**PWI domain-containing protein (rbm-25), Caenorhabditis elegans [H2L2D0]**

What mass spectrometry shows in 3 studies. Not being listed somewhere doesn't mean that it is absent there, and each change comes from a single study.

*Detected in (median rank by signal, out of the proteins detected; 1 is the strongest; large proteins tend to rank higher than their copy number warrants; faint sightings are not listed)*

• whole animal: no. 3000 of 6000 (1 study)
• young adult: no. 2900 of 4900 (1 study)

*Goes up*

• day 6 vs day 0, wild type [insoluble protein aggregates from Caenorhabditis elegans]: 3.3× (n=3)
• ufd-3 mutant vs wild type [whole Caenorhabditis elegans worms]: 2× (n=3)